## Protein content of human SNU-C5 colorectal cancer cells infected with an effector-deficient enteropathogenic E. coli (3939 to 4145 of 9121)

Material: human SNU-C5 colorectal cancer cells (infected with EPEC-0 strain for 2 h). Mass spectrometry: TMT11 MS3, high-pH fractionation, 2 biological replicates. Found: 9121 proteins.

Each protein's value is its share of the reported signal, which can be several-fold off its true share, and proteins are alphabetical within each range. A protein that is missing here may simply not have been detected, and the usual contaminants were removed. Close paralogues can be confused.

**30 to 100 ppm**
gene	accession	protein_name	matched_species
AARSD1	Q9BTE6	Alanyl-tRNA editing protein Aarsd1	Homo sapiens
ACOT13	Q9NPJ3	Acyl-coenzyme A thioesterase 13	Homo sapiens
acrA	P0AE06	Multidrug efflux pump subunit AcrA	Escherichia coli
ADD1	P35611	Alpha-adducin	Homo sapiens
ADO	Q96SZ5	2-aminoethanethiol dioxygenase	Homo sapiens
ahpF	P35340	Alkyl hydroperoxide reductase subunit F	Escherichia coli
AJUBA	Q96IF1	LIM domain-containing protein ajuba	Homo sapiens
ANXA8	P13928	Annexin A8	Homo sapiens
AP2S1	P53680	AP-2 complex subunit sigma	Homo sapiens
ARHGAP21	Q5T5U3	Rho GTPase-activating protein 21	Homo sapiens
ARHGAP29	Q52LW3	Rho GTPase-activating protein 29	Homo sapiens
ARHGEF10	O15013	Rho guanine nucleotide exchange factor 10	Homo sapiens
ASPM	Q8IZT6	Abnormal spindle-like microcephaly-associated protein	Homo sapiens
BCKDHB	P21953	2-oxoisovalerate dehydrogenase subunit beta, mitochondrial	Homo sapiens
BEND3	Q5T5X7	BEN domain-containing protein 3	Homo sapiens
BICD2	Q8TD16	Protein bicaudal D homolog 2	Homo sapiens
BRAP	Q7Z569	BRCA1-associated protein	Homo sapiens
BRD8	Q9H0E9	Bromodomain-containing protein 8	Homo sapiens
C8orf33	Q9H7E9	UPF0488 protein C8orf33	Homo sapiens
CACUL1	Q86Y37	CDK2-associated and cullin domain-containing protein 1	Homo sapiens
CCDC43	Q96MW1	Coiled-coil domain-containing protein 43	Homo sapiens
CCDC88C	Q9P219	Protein Daple	Homo sapiens
CCDC90B	Q9GZT6	Coiled-coil domain-containing protein 90B, mitochondrial	Homo sapiens
CCDC9B	Q6ZUT6	Coiled-coil domain-containing protein 9B	Homo sapiens
CDH1	P12830	Cadherin-1	Homo sapiens
CDS2	O95674	Phosphatidate cytidylyltransferase 2	Homo sapiens
CENPE	Q02224	Centromere-associated protein E	Homo sapiens
CEP85	Q6P2H3	Centrosomal protein of 85 kDa	Homo sapiens
CHCHD5	Q9BSY4	Coiled-coil-helix-coiled-coil-helix domain-containing protein 5	Homo sapiens
CHLSN	Q9BRJ6	Protein cholesin	Homo sapiens
CHMP4A	Q9BY43	Charged multivesicular body protein 4a	Homo sapiens
CHMP4C	Q96CF2	Charged multivesicular body protein 4c	Homo sapiens
CLSPN	Q9HAW4	Claspin	Homo sapiens
COA6	Q5JTJ3	Cytochrome c oxidase assembly factor 6 homolog	Homo sapiens
COIL	P38432	Coilin	Homo sapiens
COMMD4	Q9H0A8	COMM domain-containing protein 4	Homo sapiens
CWC27	Q6UX04	Spliceosome-associated protein CWC27 homolog	Homo sapiens
CXCL1	P09341	Growth-regulated alpha protein	Homo sapiens
DGCR8	Q8WYQ5	Microprocessor complex subunit DGCR8	Homo sapiens
DNASE2	O00115	Deoxyribonuclease-2-alpha	Homo sapiens
DR1	Q01658	Protein Dr1	Homo sapiens
DUS1L	Q6P1R4	tRNA-dihydrouridine(16/17) synthase [NAD(P)(+)]-like	Homo sapiens
DVL2	O14641	Segment polarity protein dishevelled homolog DVL-2	Homo sapiens
ECD	O95905	Protein ecdysoneless homolog	Homo sapiens
EEF2K	O00418	Eukaryotic elongation factor 2 kinase	Homo sapiens
EHF	Q9NZC4	ETS homologous factor	Homo sapiens
EIF1AD	Q8N9N8	Probable RNA-binding protein EIF1AD	Homo sapiens
EIPR1	Q53HC9	EARP and GARP complex-interacting protein 1	Homo sapiens
ELMO2	Q96JJ3	Engulfment and cell motility protein 2	Homo sapiens
ERAP1	Q9NZ08	Endoplasmic reticulum aminopeptidase 1	Homo sapiens
ERCC6	Q03468	DNA excision repair protein ERCC-6	Homo sapiens
ESRP2	Q9H6T0	Epithelial splicing regulatory protein 2	Homo sapiens
FADD	Q13158	FAS-associated death domain protein	Homo sapiens
FAM111A	Q96PZ2	Serine protease FAM111A	Homo sapiens
FANCD2	Q9BXW9	Fanconi anemia group D2 protein	Homo sapiens
FKBP14	Q9NWM8	Peptidyl-prolyl cis-trans isomerase FKBP14	Homo sapiens
FNDC3B	Q53EP0	Fibronectin type III domain-containing protein 3B	Homo sapiens
FOXRED1	Q96CU9	FAD-dependent oxidoreductase domain-containing protein 1	Homo sapiens
frr	P0A805	Ribosome-recycling factor	Escherichia coli
FUT8	Q9BYC5	Alpha-(1,6)-fucosyltransferase	Homo sapiens
FYCO1	Q9BQS8	FYVE and coiled-coil domain-containing protein 1	Homo sapiens
GABARAP	O95166	Gamma-aminobutyric acid receptor-associated protein	Homo sapiens
GATC	O43716	Glutamyl-tRNA(Gln) amidotransferase subunit C, mitochondrial	Homo sapiens
GCSH	P23434	Glycine cleavage system H protein, mitochondrial	Homo sapiens
GGPS1	O95749	Geranylgeranyl pyrophosphate synthase	Homo sapiens
glpA	P0A9C0	Anaerobic glycerol-3-phosphate dehydrogenase subunit A	Escherichia coli
GNE	Q9Y223	Bifunctional UDP-N-acetylglucosamine 2-epimerase/N-acetylmannosamine kinase	Homo sapiens
GNG12	Q9UBI6	Guanine nucleotide-binding protein G(I)/G(S)/G(O) subunit gamma-12	Homo sapiens
GPAT4	Q86UL3	Glycerol-3-phosphate acyltransferase 4	Homo sapiens
gpmI	P37689	2,3-bisphosphoglycerate-independent phosphoglycerate mutase	Escherichia coli
GRHL2	Q6ISB3	Grainyhead-like protein 2 homolog	Homo sapiens
GTF2H4	Q92759	General transcription factor IIH subunit 4	Homo sapiens
gyrA	P0AES4	DNA gyrase subunit A	Escherichia coli
gyrB	P0AES6	DNA gyrase subunit B	Escherichia coli
H2BC26	Q8N257	Histone H2B type 3-B	Homo sapiens
H3Y2	P0DPK5	Histone H3.X	Homo sapiens
HAGH	Q16775	Hydroxyacylglutathione hydrolase, mitochondrial	Homo sapiens
HAUS1	Q96CS2	HAUS augmin-like complex subunit 1	Homo sapiens
HDDC2	Q7Z4H3	5'-deoxynucleotidase HDDC2	Homo sapiens
HECTD3	Q5T447	E3 ubiquitin-protein ligase HECTD3	Homo sapiens
HSBP1	O75506	Heat shock factor-binding protein 1	Homo sapiens
INTS9	Q9NV88	Integrator complex subunit 9	Homo sapiens
IRAK1	P51617	Interleukin-1 receptor-associated kinase 1	Homo sapiens
ITGB5	P18084	Integrin beta-5	Homo sapiens
ITPR2	Q14571	Inositol 1,4,5-trisphosphate-gated calcium channel ITPR2	Homo sapiens
KAT2A	Q92830	Histone acetyltransferase KAT2A	Homo sapiens
KIF13B	Q9NQT8	Kinesin-like protein KIF13B	Homo sapiens
KIF18B	Q86Y91	Kinesin-like protein KIF18B	Homo sapiens
KLK10	O43240	Kallikrein-10	Homo sapiens
KNOP1	Q1ED39	Lysine-rich nucleolar protein 1	Homo sapiens
KTI12	Q96EK9	Protein KTI12 homolog	Homo sapiens
L1RE1	Q9UN81	LINE-1 retrotransposable element ORF1 protein	Homo sapiens
LGALS8	O00214	Galectin-8	Homo sapiens
LMAN2L	Q9H0V9	VIP36-like protein	Homo sapiens
LMF2	Q9BU23	Lipase maturation factor 2	Homo sapiens
MAP4K5	Q9Y4K4	Mitogen-activated protein kinase kinase kinase kinase 5	Homo sapiens
MAPRE2	Q15555	Microtubule-associated protein RP/EB family member 2	Homo sapiens
MARCHF5	Q9NX47	E3 ubiquitin-protein ligase MARCHF5	Homo sapiens
MBP	P02686	Myelin basic protein	Homo sapiens
MED27	Q6P2C8	Mediator of RNA polymerase II transcription subunit 27	Homo sapiens
MELK	Q14680	Maternal embryonic leucine zipper kinase	Homo sapiens
MGAT1	P26572	Alpha-1,3-mannosyl-glycoprotein 2-beta-N-acetylglucosaminyltransferase	Homo sapiens
MKRN2	Q9H000	E3 ubiquitin-protein ligase makorin-2	Homo sapiens
MPHOSPH8	Q99549	M-phase phosphoprotein 8	Homo sapiens
MPST	P25325	3-mercaptopyruvate sulfurtransferase	Homo sapiens
MRGBP	Q9NV56	MRG/MORF4L-binding protein	Homo sapiens
MRPL32	Q9BYC8	Large ribosomal subunit protein bL32m	Homo sapiens
MRPL33	O75394	Large ribosomal subunit protein bL33m	Homo sapiens
MRPL41	Q8IXM3	Large ribosomal subunit protein mL41	Homo sapiens
MRPS10	P82664	Small ribosomal subunit protein uS10m	Homo sapiens
MRPS18B	Q9Y676	Small ribosomal subunit protein mS40	Homo sapiens
MTM1	Q13496	Myotubularin	Homo sapiens
MVD	P53602	Diphosphomevalonate decarboxylase	Homo sapiens
MYL6B	P14649	Myosin light chain 6B	Homo sapiens
NAA20	P61599	N-alpha-acetyltransferase 20	Homo sapiens
narG	P09152	Respiratory nitrate reductase 1 alpha chain	Escherichia coli
NDRG2	Q9UN36	Protein NDRG2	Homo sapiens
NFATC2IP	Q8NCF5	NFATC2-interacting protein	Homo sapiens
NRAS	P01111	GTPase NRas	Homo sapiens
NSMCE1	Q8WV22	Non-structural maintenance of chromosomes element 1 homolog	Homo sapiens
NUBP2	Q9Y5Y2	Cytosolic Fe-S cluster assembly factor NUBP2	Homo sapiens
NUDT19	A8MXV4	Acyl-coenzyme A diphosphatase NUDT19	Homo sapiens
NUP42	O15504	Nucleoporin NUP42	Homo sapiens
OBI1	Q5W0B1	ORC ubiquitin ligase 1	Homo sapiens
ompF	P02931	Outer membrane porin F	Escherichia coli
OPLAH	O14841	5-oxoprolinase	Homo sapiens
OSBPL10	Q9BXB5	Oxysterol-binding protein-related protein 10	Homo sapiens
OVCA2	Q8WZ82	Esterase OVCA2	Homo sapiens
PAM16	Q9Y3D7	Mitochondrial import inner membrane translocase subunit TIM16	Homo sapiens
pckA	P22259	Phosphoenolpyruvate carboxykinase (ATP)	Escherichia coli
PDCD2L	Q9BRP1	Programmed cell death protein 2-like	Homo sapiens
PDXP	Q96GD0	Chronophin	Homo sapiens
PEX3	P56589	Peroxisomal biogenesis factor 3	Homo sapiens
PINX1	Q96BK5	PIN2/TERF1-interacting telomerase inhibitor 1	Homo sapiens
PLP2	Q04941	Proteolipid protein 2	Homo sapiens
PNKP	Q96T60	Bifunctional polynucleotide phosphatase/kinase	Homo sapiens
POLR2L	P62875	DNA-directed RNA polymerases I, II, and III subunit RPABC5	Homo sapiens
POLR3D	P05423	DNA-directed RNA polymerase III subunit RPC4	Homo sapiens
POMK	Q9H5K3	Protein O-mannose kinase	Homo sapiens
PPP2R5A	Q15172	Serine/threonine-protein phosphatase 2A 56 kDa regulatory subunit alpha isoform	Homo sapiens
PRKAB1	Q9Y478	5'-AMP-activated protein kinase subunit beta-1	Homo sapiens
PROCR	Q9UNN8	Endothelial protein C receptor	Homo sapiens
PRPSAP1	Q14558	Phosphoribosyl pyrophosphate synthase-associated protein 1	Homo sapiens
PTCD1	O75127	Pentatricopeptide repeat-containing protein 1, mitochondrial	Homo sapiens
PTK2B	Q14289	Protein-tyrosine kinase 2-beta	Homo sapiens
PTPN9	P43378	Tyrosine-protein phosphatase non-receptor type 9	Homo sapiens
PTTG1IP	P53801	Pituitary tumor-transforming gene 1 protein-interacting protein	Homo sapiens
PUS7L	Q9H0K6	Pseudouridylate synthase PUS7L	Homo sapiens
pyrB	P0A786	Aspartate carbamoyltransferase catalytic subunit	Escherichia coli
QTRT2	Q9H974	Queuine tRNA-ribosyltransferase accessory subunit 2	Homo sapiens
RASA3	Q14644	Ras GTPase-activating protein 3	Homo sapiens
RBFOX2	O43251	RNA binding protein fox-1 homolog 2	Homo sapiens
RBL1	P28749	Retinoblastoma-like protein 1	Homo sapiens
RBM6	P78332	RNA-binding protein 6	Homo sapiens
RIMOC1	A6NDU8	RAB7A-interacting MON1-CCZ1 complex subunit 1	Homo sapiens
RNF25	Q96BH1	E3 ubiquitin-protein ligase RNF25	Homo sapiens
rnr	P21499	Ribonuclease R	Escherichia coli
ROR1	Q01973	Inactive tyrosine-protein kinase transmembrane receptor ROR1	Homo sapiens
RPAP1	Q9BWH6	RNA polymerase II-associated protein 1	Homo sapiens
rplS	P0A7K6	Large ribosomal subunit protein bL19	Escherichia coli
rplX	P60624	Large ribosomal subunit protein uL24	Escherichia coli
rplY	P68919	Large ribosomal subunit protein bL25	Escherichia coli
rpmA	P0A7L8	Large ribosomal subunit protein bL27	Escherichia coli
rpsG	P02359	Small ribosomal subunit protein uS7	Escherichia coli
rpsJ	P0A7R5	Small ribosomal subunit protein uS10	Escherichia coli
RSL24D1	Q9UHA3	Probable ribosome biogenesis protein RLP24	Homo sapiens
RTN3	O95197	Reticulon-3	Homo sapiens
RTN4IP1	Q8WWV3	NAD(P)H oxidoreductase RTN4IP1, mitochondrial	Homo sapiens
RUSF1	Q96GQ5	RUS family member 1	Homo sapiens
SAR1A	Q9NR31	Small COPII coat GTPase SAR1A	Homo sapiens
SELENOO	Q9BVL4	Protein adenylyltransferase SelO, mitochondrial	Homo sapiens
SHCBP1	Q8NEM2	SHC SH2 domain-binding protein 1	Homo sapiens
SHPK	Q9UHJ6	Sedoheptulokinase	Homo sapiens
SLC17A5	Q9NRA2	Sialin	Homo sapiens
SLC25A15	Q9Y619	Mitochondrial ornithine transporter 1	Homo sapiens
SLC29A1	Q99808	Equilibrative nucleoside transporter 1	Homo sapiens
SLC35F2	Q8IXU6	Solute carrier family 35 member F2	Homo sapiens
SNUPN	O95149	Snurportin-1	Homo sapiens
SORT1	Q99523	Sortilin	Homo sapiens
SP3	Q02447	Transcription factor Sp3	Homo sapiens
SPC25	Q9HBM1	Kinetochore protein Spc25	Homo sapiens
SRCAP	Q6ZRS2	Helicase SRCAP	Homo sapiens
STIM2	Q9P246	Stromal interaction molecule 2	Homo sapiens
STRIP1	Q5VSL9	Striatin-interacting protein 1	Homo sapiens
SUMO2	P61956	Small ubiquitin-related modifier 2	Homo sapiens
TAF5	Q15542	Transcription initiation factor TFIID subunit 5	Homo sapiens
TANK	Q92844	TRAF family member-associated NF-kappa-B activator	Homo sapiens
TBCC	Q15814	Tubulin-specific chaperone C	Homo sapiens
TDP2	O95551	Tyrosyl-DNA phosphodiesterase 2	Homo sapiens
TPRN	Q4KMQ1	Taperin	Homo sapiens
TRAPPC5	Q8IUR0	Trafficking protein particle complex subunit 5	Homo sapiens
TRIM26	Q12899	Tripartite motif-containing protein 26	Homo sapiens
TTI2	Q6NXR4	TELO2-interacting protein 2	Homo sapiens
TXNDC9	O14530	Thioredoxin domain-containing protein 9	Homo sapiens
UGT8	Q16880	2-hydroxyacylsphingosine 1-beta-galactosyltransferase	Homo sapiens
upp	P0A8F0	Uracil phosphoribosyltransferase	Escherichia coli
VPS26B	Q4G0F5	Vacuolar protein sorting-associated protein 26B	Homo sapiens
VPS33B	Q9H267	Vacuolar protein sorting-associated protein 33B	Homo sapiens
WDR89	Q96FK6	WD repeat-containing protein 89	Homo sapiens
XPO6	Q96QU8	Exportin-6	Homo sapiens
XXYLT1	Q8NBI6	Xyloside xylosyltransferase 1	Homo sapiens
YJU2	Q9BW85	Splicing factor YJU2	Homo sapiens
ZNF451	Q9Y4E5	E3 SUMO-protein ligase ZNF451	Homo sapiens
ZNF512	Q96ME7	Zinc finger protein 512	Homo sapiens
ZNF555	Q8NEP9	Zinc finger protein 555	Homo sapiens
ZNF609	O15014	Zinc finger protein 609	Homo sapiens
ZNG1B	Q8IUF1	Zinc-regulated GTPase metalloprotein activator 1B	Homo sapiens